slc12a7b Solute carrier family 12 member 7b, Danio rerio

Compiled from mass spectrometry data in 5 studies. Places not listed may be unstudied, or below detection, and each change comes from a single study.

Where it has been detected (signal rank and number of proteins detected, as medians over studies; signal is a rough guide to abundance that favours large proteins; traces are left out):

* atrium — no. 790 of 5300 (1 study)
* ventricle — no. 890 of 5000 (1 study)
* larva — no. 3400 of 6000 (1 study)
* larval trunk — no. 4400 of 6800 (1 study)
* embryo — no. 5100 of 7700 (1 study)

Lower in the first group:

* whole eyes of adult zebrafish | bbs1 knockout vs wild type | 3.1x (n=4)